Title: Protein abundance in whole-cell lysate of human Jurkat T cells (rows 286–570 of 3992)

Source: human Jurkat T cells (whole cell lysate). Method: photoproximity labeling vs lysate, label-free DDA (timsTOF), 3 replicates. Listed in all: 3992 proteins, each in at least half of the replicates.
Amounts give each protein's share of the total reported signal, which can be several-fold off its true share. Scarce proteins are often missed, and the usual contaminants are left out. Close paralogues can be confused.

Alpha-actinin-4 (ACTN4) [O43707]: 0.075%; Small ribosomal subunit protein uS3 (RPS3) [P23396]: 0.074%; DNA replication licensing factor MCM7 (MCM7) [P33993]: 0.074%; RNA transcription, translation and transport factor protein (RTRAF) [Q9Y224]: 0.074%; Mitotic checkpoint protein BUB3 (BUB3) [O43684]: 0.074%; Hepatoma-derived growth factor (HDGF) [P51858]: 0.074%; Solute carrier family 25 member 3 (SLC25A3) [Q00325]: 0.073%; Nucleosome assembly protein 1-like 4 (NAP1L4) [Q99733]: 0.073%; Eukaryotic translation initiation factor 4H (EIF4H) [Q15056]: 0.073%.
Hsc70-interacting protein (ST13) [P50502]: 0.073%; Proteasome subunit beta type-1 (PSMB1) [P20618]: 0.072%; ELAV-like protein 1 (ELAVL1) [Q15717]: 0.072%; Heterogeneous nuclear ribonucleoprotein F (HNRNPF) [P52597]: 0.072%; Small ribosomal subunit protein eS19 (RPS19) [P39019]: 0.072%; Flap endonuclease 1 (FEN1) [P39748]: 0.072%; Phosphoribosylformylglycinamidine synthase (PFAS) [O15067]: 0.072%; FACT complex subunit SPT16 (SUPT16H) [Q9Y5B9]: 0.071%; Dipeptidyl peptidase 3 (DPP3) [Q9NY33]: 0.071%.
Elongation factor 1-gamma (EEF1G) [P26641]: 0.071%; Poly(U)-binding-splicing factor PUF60 (PUF60) [Q9UHX1]: 0.071%; Ezrin (EZR) [P15311]: 0.071%; Nucleoside diphosphate kinase A (NME1) [P15531]: 0.071%; T-complex protein 1 subunit delta (CCT4) [P50991]: 0.07%; Leucine-rich PPR motif-containing protein, mitochondrial (LRPPRC) [P42704]: 0.07%; Peroxiredoxin-2 (PRDX2) [P32119]: 0.069%; Amino acid transporter heavy chain SLC3A2 (SLC3A2) [P08195]: 0.069%; Large ribosomal subunit protein uL13 (RPL13A) [P40429]: 0.069%.
DNA replication licensing factor MCM5 (MCM5) [P33992]: 0.068%; ATP-dependent RNA helicase DHX15 (DHX15) [O43143]: 0.068%; U5 small nuclear ribonucleoprotein 200 kDa helicase (SNRNP200) [O75643]: 0.067%; CTP synthase 1 (CTPS1) [P17812]: 0.067%; Hypoxia up-regulated protein 1 (HYOU1) [Q9Y4L1]: 0.066%; High mobility group protein B1-like 1 (HMGB1P1) [B2RPK0]: 0.066%; Multifunctional methyltransferase subunit TRM112-like protein (TRMT112) [Q9UI30]: 0.066%; Heterogeneous nuclear ribonucleoprotein A0 (HNRNPA0) [Q13151]: 0.066%; D-3-phosphoglycerate dehydrogenase (PHGDH) [O43175]: 0.065%.
Non-selective voltage-gated ion channel VDAC2 (VDAC2) [P45880]: 0.065%; Transferrin receptor protein 1 (TFRC) [P02786]: 0.065%; Large ribosomal subunit protein eL22 (RPL22) [P35268]: 0.065%; Eukaryotic initiation factor 4A-I (EIF4A1) [P60842]: 0.065%; Large ribosomal subunit protein eL24 (RPL24) [P83731]: 0.065%; Glucose-6-phosphate 1-dehydrogenase (G6PD) [P11413]: 0.064%; Trifunctional enzyme subunit alpha, mitochondrial (HADHA) [P40939]: 0.064%; Acylamino-acid-releasing enzyme (APEH) [P13798]: 0.064%; Enoyl-CoA hydratase, mitochondrial (ECHS1) [P30084]: 0.064%.
Thymidylate synthase (TYMS) [P04818]: 0.064%; SUMO-conjugating enzyme UBC9 (UBE2I) [P63279]: 0.063%; Non-POU domain-containing octamer-binding protein (NONO) [Q15233]: 0.063%; Large ribosomal subunit protein eL15 (RPL15) [P61313]: 0.063%; Proteasome subunit alpha type-7 (PSMA7) [O14818]: 0.063%; Splicing factor 3A subunit 1 (SF3A1) [Q15459]: 0.063%; Cullin-associated NEDD8-dissociated protein 1 (CAND1) [Q86VP6]: 0.062%; Transaldolase (TALDO1) [P37837]: 0.062%; Single-stranded DNA-binding protein, mitochondrial (SSBP1) [Q04837]: 0.062%.
Glycine--tRNA ligase (GARS1) [P41250]: 0.061%; Protein arginine N-methyltransferase 1 (PRMT1) [Q99873]: 0.061%; Pre-mRNA-processing-splicing factor 8 (PRPF8) [Q6P2Q9]: 0.061%; Serine/arginine repetitive matrix protein 2 (SRRM2) [Q9UQ35]: 0.061%; FACT complex subunit SSRP1 (SSRP1) [Q08945]: 0.06%; Glutamate dehydrogenase 1, mitochondrial (GLUD1) [P00367]: 0.06%; Prohibitin-2 (PHB2) [Q99623]: 0.059%; Protein Hikeshi (HIKESHI) [Q53FT3]: 0.059%; Thioredoxin domain-containing protein 17 (TXNDC17) [Q9BRA2]: 0.059%.
Hydroxymethylglutaryl-CoA synthase, cytoplasmic (HMGCS1) [Q01581]: 0.059%; UMP-CMP kinase (CMPK1) [P30085]: 0.059%; 26S proteasome regulatory subunit 4 (PSMC1) [P62191]: 0.059%; Guanine nucleotide exchange factor VAV3 (VAV3) [Q9UKW4]: 0.059%; Septin-6 (SEPTIN6) [Q14141]: 0.059%; Adenylosuccinate lyase (ADSL) [P30566]: 0.058%; Eukaryotic translation initiation factor 5A-1 (EIF5A) [P63241]: 0.058%; Proteasome subunit alpha type-3 (PSMA3) [P25788]: 0.058%; Eukaryotic translation initiation factor 3 subunit C (EIF3C) [Q99613]: 0.058%.
E3 ubiquitin-protein ligase HECTD3 (HECTD3) [Q5T447]: 0.058%; Eukaryotic translation initiation factor 2 subunit 3 (EIF2S3) [P41091]: 0.058%; Proteasome activator complex subunit 3 (PSME3) [P61289]: 0.058%; DNA replication licensing factor MCM3 (MCM3) [P25205]: 0.058%; Ras-related protein Rab-7a (RAB7A) [P51149]: 0.058%; Serine/arginine-rich splicing factor 10 (SRSF10) [O75494]: 0.058%; rRNA 2'-O-methyltransferase fibrillarin (FBL) [P22087]: 0.058%; Serine/arginine-rich splicing factor 7 (SRSF7) [Q16629]: 0.058%; Annexin A6 (ANXA6) [P08133]: 0.058%.
Drebrin (DBN1) [Q16643]: 0.058%; Vesicle-associated membrane protein-associated protein A (VAPA) [Q9P0L0]: 0.057%; Chromobox protein homolog 5 (CBX5) [P45973]: 0.057%; Sterol carrier protein 2 (SCP2) [P22307]: 0.057%; Large ribosomal subunit protein uL16 (RPL10) [P27635]: 0.057%; Multifunctional protein CAD (CAD) [P27708]: 0.056%; Telomere-associated protein RIF1 (RIF1) [Q5UIP0]: 0.056%; Synaptic vesicle membrane protein VAT-1 homolog (VAT1) [Q99536]: 0.056%; Lysine--tRNA ligase (KARS1) [Q15046]: 0.056%.
Small nuclear ribonucleoprotein Sm D2 (SNRPD2) [P62316]: 0.056%; Stomatin-like protein 2, mitochondrial (STOML2) [Q9UJZ1]: 0.056%; T-cell surface glycoprotein CD3 epsilon chain (CD3E) [P07766]: 0.056%; Alanine--tRNA ligase, cytoplasmic (AARS1) [P49588]: 0.055%; Tyrosine-protein kinase Lck (LCK) [P06239]: 0.055%; Eukaryotic translation initiation factor 2 subunit 1 (EIF2S1) [P05198]: 0.055%; Talin-1 (TLN1) [Q9Y490]: 0.055%; Serine/arginine-rich splicing factor 9 (SRSF9) [Q13242]: 0.055%; Vesicle-fusing ATPase (NSF) [P46459]: 0.055%.
Coatomer subunit alpha (COPA) [P53621]: 0.055%; Methionine--tRNA ligase, cytoplasmic (MARS1) [P56192]: 0.055%; Isoleucine--tRNA ligase, cytoplasmic (IARS1) [P41252]: 0.055%; Heterogeneous nuclear ribonucleoprotein U-like protein 1 (HNRNPUL1) [Q9BUJ2]: 0.054%; Adenylyl cyclase-associated protein 1 (CAP1) [Q01518]: 0.054%; Microtubule-associated protein RP/EB family member 1 (MAPRE1) [Q15691]: 0.054%; Eukaryotic translation initiation factor 3 subunit M (EIF3M) [Q7L2H7]: 0.054%; U2 small nuclear ribonucleoprotein A' (SNRPA1) [P09661]: 0.054%; Translocon-associated protein subunit delta (SSR4) [P51571]: 0.054%.
S-phase kinase-associated protein 1 (SKP1) [P63208]: 0.054%; DNA topoisomerase 2-beta (TOP2B) [Q02880]: 0.053%; Notchless protein homolog 1 (NLE1) [Q9NVX2]: 0.053%; Farnesyl pyrophosphate synthase (FDPS) [P14324]: 0.053%; DNA replication licensing factor MCM6 (MCM6) [Q14566]: 0.053%; Protein arginine N-methyltransferase 5 (PRMT5) [O14744]: 0.053%; Thioredoxin domain-containing protein 5 (TXNDC5) [Q8NBS9]: 0.053%; Small ribosomal subunit protein eS24 (RPS24) [P62847]: 0.053%; Ras-related protein Rab-11A (RAB11A) [P62491]: 0.052%.
Nucleolar and coiled-body phosphoprotein 1 (NOLC1) [Q14978]: 0.052%; Asparagine--tRNA ligase, cytoplasmic (NARS1) [O43776]: 0.052%; Thyroid hormone receptor-associated protein 3 (THRAP3) [Q9Y2W1]: 0.052%; DNA replication licensing factor MCM2 (MCM2) [P49736]: 0.052%; 14-3-3 protein eta (YWHAH) [Q04917]: 0.052%; Splicing factor 3A subunit 3 (SF3A3) [Q12874]: 0.052%; Prefoldin subunit 5 (PFDN5) [Q99471]: 0.052%; PIN2/TERF1-interacting telomerase inhibitor 1 (PINX1) [Q96BK5]: 0.051%; Glutaredoxin-1 (GLRX) [P35754]: 0.051%.
Cell cycle and apoptosis regulator protein 2 (CCAR2) [Q8N163]: 0.051%; Small ribosomal subunit protein uS9 (RPS16) [P62249]: 0.051%; Splicing factor U2AF 35 kDa subunit (U2AF1) [Q01081]: 0.051%; Ras-related protein Rab-1B (RAB1B) [Q9H0U4]: 0.051%; Delta(3,5)-Delta(2,4)-dienoyl-CoA isomerase, mitochondrial (ECH1) [Q13011]: 0.051%; Neutral alpha-glucosidase AB (GANAB) [Q14697]: 0.051%; ATP-dependent RNA helicase DDX18 (DDX18) [Q9NVP1]: 0.051%; 116 kDa U5 small nuclear ribonucleoprotein component (EFTUD2) [Q15029]: 0.051%; Large ribosomal subunit protein uL2 (RPL8) [P62917]: 0.051%.
Casein kinase II subunit beta (CSNK2B) [P67870]: 0.051%; Marginal zone B- and B1-cell-specific protein (MZB1) [Q8WU39]: 0.051%; Delta-1-pyrroline-5-carboxylate synthase (ALDH18A1) [P54886]: 0.051%; RNA-splicing ligase RtcB homolog (RTCB) [Q9Y3I0]: 0.051%; Phosphopentomutase (PGM2) [Q96G03]: 0.05%; Serine-threonine kinase receptor-associated protein (STRAP) [Q9Y3F4]: 0.05%; Small ribosomal subunit protein eS10 (RPS10) [P46783]: 0.05%; Endoplasmic reticulum resident protein 29 (ERP29) [P30040]: 0.05%; Small nuclear ribonucleoprotein Sm D3 (SNRPD3) [P62318]: 0.05%.
Large ribosomal subunit protein uL6 (RPL9) [P32969]: 0.05%; Calcyclin-binding protein (CACYBP) [Q9HB71]: 0.049%; Proteasome subunit alpha type-4 (PSMA4) [P25789]: 0.049%; Actin-like protein 6A (ACTL6A) [O96019]: 0.049%; Prefoldin subunit 2 (PFDN2) [Q9UHV9]: 0.049%; Actin-related protein 2 (ACTR2) [P61160]: 0.049%; PDZ and LIM domain protein 1 (PDLIM1) [O00151]: 0.049%; Ras suppressor protein 1 (RSU1) [Q15404]: 0.049%; Eukaryotic translation initiation factor 3 subunit F (EIF3F) [O00303]: 0.049%.
Rap1 GTPase-GDP dissociation stimulator 1 (RAP1GDS1) [P52306]: 0.049%; Glyoxalase domain-containing protein 4 (GLOD4) [Q9HC38]: 0.049%; Tumor protein D52 (TPD52) [P55327]: 0.049%; ATP-dependent RNA helicase DDX39A (DDX39A) [O00148]: 0.049%; Dolichyl-diphosphooligosaccharide--protein glycosyltransferase subunit 1 (RPN1) [P04843]: 0.049%; Eukaryotic translation initiation factor 3 subunit A (EIF3A) [Q14152]: 0.049%; Serine/threonine-protein kinase VRK1 (VRK1) [Q99986]: 0.048%; RNA cytidine acetyltransferase (NAT10) [Q9H0A0]: 0.048%; Polyadenylate-binding protein 2 (PABPN1) [Q86U42]: 0.048%.
BolA-like protein 2 (BOLA2) [Q9H3K6]: 0.048%; Small glutamine-rich tetratricopeptide repeat-containing protein alpha (SGTA) [O43765]: 0.048%; Large ribosomal subunit protein eL21 (RPL21) [P46778]: 0.048%; La-related protein 1 (LARP1) [Q6PKG0]: 0.048%; Eukaryotic translation initiation factor 2 subunit 3B (EIF2S3B) [Q2VIR3]: 0.048%; 3-hydroxyacyl-CoA dehydrogenase type-2 (HSD17B10) [Q99714]: 0.048%; Glutathione S-transferase omega-1 (GSTO1) [P78417]: 0.048%; Protein disulfide-isomerase A4 (PDIA4) [P13667]: 0.048%; Hsp90 co-chaperone Cdc37 (CDC37) [Q16543]: 0.048%.
CYFIP-related Rac1 interactor B (CYRIB) [Q9NUQ9]: 0.048%; Protein SGT1 homolog (SUGT1) [Q9Y2Z0]: 0.047%; DNA topoisomerase 2-alpha (TOP2A) [P11388]: 0.047%; Dolichyl-diphosphooligosaccharide--protein glycosyltransferase subunit 2 (RPN2) [P04844]: 0.047%; Acetyl-CoA acetyltransferase, mitochondrial (ACAT1) [P24752]: 0.047%; Small ribosomal subunit protein eS4, X isoform (RPS4X) [P62701]: 0.047%; Na(+)/H(+) exchange regulatory cofactor NHE-RF1 (NHERF1) [O14745]: 0.047%; Eukaryotic translation initiation factor 3 subunit L (EIF3L) [Q9Y262]: 0.047%; Retinoblastoma-associated protein (RB1) [P06400]: 0.047%.
Nuclear pore complex protein Nup93 (NUP93) [Q8N1F7]: 0.047%; Nucleolysin TIAR (TIAL1) [Q01085]: 0.047%; SWI/SNF complex subunit SMARCC1 (SMARCC1) [Q92922]: 0.047%; Rho-related GTP-binding protein RhoG (RHOG) [P84095]: 0.047%; Peptidyl-prolyl cis-trans isomerase FKBP4 (FKBP4) [Q02790]: 0.047%; Spermidine synthase (SRM) [P19623]: 0.046%; Spliceosome RNA helicase DDX39B (DDX39B) [Q13838]: 0.046%; NAD-dependent malic enzyme, mitochondrial (ME2) [P23368]: 0.046%; Septin-9 (SEPTIN9) [Q9UHD8]: 0.046%.
Splicing factor 3B subunit 1 (SF3B1) [O75533]: 0.046%; DNA topoisomerase 1 (TOP1) [P11387]: 0.046%; Ribonuclease inhibitor (RNH1) [P13489]: 0.046%; Coatomer subunit epsilon (COPE) [O14579]: 0.045%; H/ACA ribonucleoprotein complex subunit DKC1 (DKC1) [O60832]: 0.045%; Eukaryotic translation initiation factor 3 subunit G (EIF3G) [O75821]: 0.045%; Non-selective voltage-gated ion channel VDAC3 (VDAC3) [Q9Y277]: 0.045%; Eukaryotic translation initiation factor 3 subunit J (EIF3J) [O75822]: 0.045%; Cleavage and polyadenylation specificity factor subunit 6 (CPSF6) [Q16630]: 0.045%.
Prefoldin subunit 3 (VBP1) [P61758]: 0.045%; Cyclin-dependent kinase 6 (CDK6) [Q00534]: 0.045%; TAR DNA-binding protein 43 (TARDBP) [Q13148]: 0.045%; 26S proteasome non-ATPase regulatory subunit 6 (PSMD6) [Q15008]: 0.045%; Obg-like ATPase 1 (OLA1) [Q9NTK5]: 0.045%; ATP-binding cassette sub-family E member 1 (ABCE1) [P61221]: 0.045%; 26S proteasome regulatory subunit 6B (PSMC4) [P43686]: 0.044%; DNA damage-binding protein 1 (DDB1) [Q16531]: 0.044%; PC4 and SFRS1-interacting protein (PSIP1) [O75475]: 0.044%.
Septin-7 (SEPTIN7) [Q16181]: 0.044%; Macrophage-capping protein (CAPG) [P40121]: 0.044%; Lamina-associated polypeptide 2, isoform alpha (TMPO) [P42166]: 0.044%; ADP-sugar pyrophosphatase (NUDT5) [Q9UKK9]: 0.044%; Ubiquitin carboxyl-terminal hydrolase 39 (USP39) [Q53GS9]: 0.044%; Nitric oxide synthase-interacting protein (NOSIP) [Q9Y314]: 0.044%; Replication protein A 32 kDa subunit (RPA2) [P15927]: 0.044%; Very-long-chain enoyl-CoA reductase (TECR) [Q9NZ01]: 0.044%; Eukaryotic translation initiation factor 3 subunit I (EIF3I) [Q13347]: 0.043%.
Cytochrome b-c1 complex subunit 1, mitochondrial (UQCRC1) [P31930]: 0.043%; 5'-3' exoribonuclease 2 (XRN2) [Q9H0D6]: 0.043%; Signal recognition particle subunit SRP72 (SRP72) [O76094]: 0.043%; Nucleolar protein 56 (NOP56) [O00567]: 0.043%; Exosome RNA helicase MTR4 (MTREX) [P42285]: 0.043%; Beta-2-microglobulin (B2M) [P61769]: 0.043%; Non-selective voltage-gated ion channel VDAC1 (VDAC1) [P21796]: 0.043%; Fumarate hydratase, mitochondrial (FH) [P07954]: 0.043%; Actin-related protein 2/3 complex subunit 1B (ARPC1B) [O15143]: 0.042%.
Small ribosomal subunit protein eS28 (RPS28) [P62857]: 0.042%; DnaJ homolog subfamily B member 1 (DNAJB1) [P25685]: 0.042%; Large ribosomal subunit protein eL20 (RPL18A) [Q02543]: 0.042%; DnaJ homolog subfamily A member 2 (DNAJA2) [O60884]: 0.042%; RNA-binding protein FUS (FUS) [P35637]: 0.042%; Citrate synthase, mitochondrial (CS) [O75390]: 0.042%; Mitotic-spindle organizing protein 2B (MZT2B) [Q6NZ67]: 0.042%; Apoptosis inhibitor 5 (API5) [Q9BZZ5]: 0.042%; TIP41-like protein (TIPRL) [O75663]: 0.042%.
Interleukin enhancer-binding factor 2 (ILF2) [Q12905]: 0.042%; Cytochrome c oxidase subunit 5B, mitochondrial (COX5B) [P10606]: 0.042%; 28S rRNA (cytosine(4447)-C(5))-methyltransferase (NOP2) [P46087]: 0.042%; Bifunctional 3'-phosphoadenosine 5'-phosphosulfate synthase 1 (PAPSS1) [O43252]: 0.042%; Myosin-10 (MYH10) [P35580]: 0.042%; Hematopoietic lineage cell-specific protein (HCLS1) [P14317]: 0.042%; Putative RNA-binding protein Luc7-like 2 (LUC7L2) [Q9Y383]: 0.042%; Ras-related protein Rab-10 (RAB10) [P61026]: 0.041%; Ras GTPase-activating-like protein IQGAP1 (IQGAP1) [P46940]: 0.041%.
28 kDa heat- and acid-stable phosphoprotein (PDAP1) [Q13442]: 0.041%; Tubulin--tyrosine ligase-like protein 12 (TTLL12) [Q14166]: 0.041%; UBX domain-containing protein 1 (UBXN1) [Q04323]: 0.041%; Translationally-controlled tumor protein (TPT1) [P13693]: 0.041%; Eukaryotic peptide chain release factor subunit 1 (ETF1) [P62495]: 0.041%; Phenylalanine--tRNA ligase alpha subunit (FARSA) [Q9Y285]: 0.041%; G-rich sequence factor 1 (GRSF1) [Q12849]: 0.041%; Leucine--tRNA ligase, cytoplasmic (LARS1) [Q9P2J5]: 0.041%; Putative protein FAM10A5 (ST13P5) [Q8NFI4]: 0.041%.
Glutathione reductase, mitochondrial (GSR) [P00390]: 0.041%; Valine--tRNA ligase (VARS1) [P26640]: 0.041%; Splicing factor 3B subunit 2 (SF3B2) [Q13435]: 0.041%; Heterogeneous nuclear ribonucleoprotein A1 (HNRNPA1) [P09651]: 0.041%; Nuclear mitotic apparatus protein 1 (NUMA1) [Q14980]: 0.041%; Protein phosphatase 1 regulatory subunit 14B (PPP1R14B) [Q96C90]: 0.04%; Actin-related protein 3 (ACTR3) [P61158]: 0.04%; Programmed cell death protein 5 (PDCD5) [O14737]: 0.04%; Ubiquitin carboxyl-terminal hydrolase 7 (USP7) [Q93009]: 0.04%.
Eukaryotic translation initiation factor 6 (EIF6) [P56537]: 0.04%; Nicotinamide phosphoribosyltransferase (NAMPT) [P43490]: 0.04%; Nyctalopin (NYX) [Q9GZU5]: 0.04%; Platelet-activating factor acetylhydrolase IB subunit alpha1 (PAFAH1B3) [Q15102]: 0.04%; NudC domain-containing protein 2 (NUDCD2) [Q8WVJ2]: 0.04%; GMP synthase [glutamine-hydrolyzing] (GMPS) [P49915]: 0.04%; Myotrophin (MTPN) [P58546]: 0.04%; Phenylalanine--tRNA ligase beta subunit (FARSB) [Q9NSD9]: 0.04%; SLIT-ROBO Rho GTPase-activating protein 2C (SRGAP2C) [P0DJJ0]: 0.04%.
Pinin (PNN) [Q9H307]: 0.04%; Transportin-1 (TNPO1) [Q92973]: 0.04%; Succinate dehydrogenase [ubiquinone] flavoprotein subunit, mitochondrial (SDHA) [P31040]: 0.04%; Splicing factor 3B subunit 3 (SF3B3) [Q15393]: 0.04%; Ribonucleoside-diphosphate reductase large subunit (RRM1) [P23921]: 0.04%; Calumenin (CALU) [O43852]: 0.039%; Nuclear pore glycoprotein p62 (NUP62) [P37198]: 0.039%; RNA-binding protein 4 (RBM4) [Q9BWF3]: 0.039%; Pescadillo homolog (PES1) [O00541]: 0.039%.
CD99 antigen (CD99) [P14209]: 0.039%; Small nuclear ribonucleoprotein G (SNRPG) [P62308]: 0.039%; Ubiquitin-conjugating enzyme E2 S (UBE2S) [Q16763]: 0.039%; Cytochrome c oxidase subunit 6B1 (COX6B1) [P14854]: 0.039%; RNA-binding protein 14 (RBM14) [Q96PK6]: 0.039%; RNA-binding protein EWS (EWSR1) [Q01844]: 0.039%.